Mfap1b (Microfibrillar-associated protein 1B) in Mus musculus

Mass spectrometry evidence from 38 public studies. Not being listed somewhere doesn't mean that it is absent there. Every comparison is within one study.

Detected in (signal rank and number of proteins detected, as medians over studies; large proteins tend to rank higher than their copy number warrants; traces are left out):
posterior presomitic mesoderm; no. 1300 of 7400 (1 study)
Hoxb8-FL cells; no. 800 of 2600 (1 study)
somites; no. 1500 of 7500 (1 study)
anterior presomitic mesoderm; no. 1600 of 7500 (1 study)
Th17 cells; no. 1300 of 4600 (2 studies, 840 to 1800)
embryo head; no. 2000 of 7400 (1 study)
NIH-3T3 cells; no. 1500 of 4300 (3 studies, 1500 to 2300)
mammary xenograft tumor (Homo sapiens with Mus musculus); no. 2300 of 8100 (1 study)
lineage-negative bone marrow cells; no. 1700 of 4000 (1 study)
intestine; no. 1800 of 4500 (1 study)
immortalized bone marrow-derived macrophages; no. 1800 of 3900 (2 studies, 1500 to 2000)
colon epithelium (Mus musculus with Citrobacter rodentium); no. 2400 of 6300 (1 study)
naive CD4+ T cells; no. 1800 of 3100 (1 study)
colon epithelial cells; no. 2800 of 6800 (3 studies, 2300 to 4200)
blood basophils; no. 2100 of 3700 (1 study)
ML-1 cells; no. 2900 of 7000 (1 study)
CLU177 cells; no. 2300 of 4100 (1 study)
RAW264.7 cells; no. 2600 of 4900 (1 study)
Y1 cells; no. 2200 of 3400 (1 study)
striatum; no. 3600 of 8800 (1 study)
B16-F10 cells; no. 3500 of 7400 (1 study)
AML12 cells; no. 2700 of 4100 (1 study)
gastric epithelial cells; no. 2800 of 4400 (1 study)
testis; no. 3200 of 5200 (1 study)
B cells; no. 3900 of 7500 (1 study)
hippocampus; no. 4100 of 8400 (1 study)
immortalized macrophages; no. 3200 of 4900 (1 study)
prefrontal cortex; no. 4200 of 6200 (1 study)
hippocampal graft (Homo sapiens with Mus musculus); no. 5100 of 7600 (1 study)

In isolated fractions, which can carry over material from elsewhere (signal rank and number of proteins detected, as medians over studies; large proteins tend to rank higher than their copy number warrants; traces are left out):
embryonic stem cells, nucleus; no. 440 of 3100 (1 study)
brain microvessels, microvascular fragments; no. 1600 of 9100 (1 study)

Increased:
intestinal epithelial cells isolated from the colon of mice | wild-type Citrobacter rodentium infection vs uninfected | 1.6x (n=2)
mouse NIH-3T3 fibroblasts | valinomycin vs vehicle | 1.6x (n=3)
right ventricle of mice | Pkp2 conditional knockout vs control | 1.3x (n=5)

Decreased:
whole lenses of postnatal day 1 C57BL/6J mice vs whole lenses of embryonic day 15.5 C57BL/6J mice | postnatal day 1 vs embryonic day 15.5, wild type | 1.7x (n=3)

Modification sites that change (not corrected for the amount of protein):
S94 phosphorylation (C0HKD9): hippocampus of adult male C57BL/6N mice | pilocarpine-induced status epilepticus vs mock treatment, both 4 h after, diazepam given to both | 1.6x higher (n=4)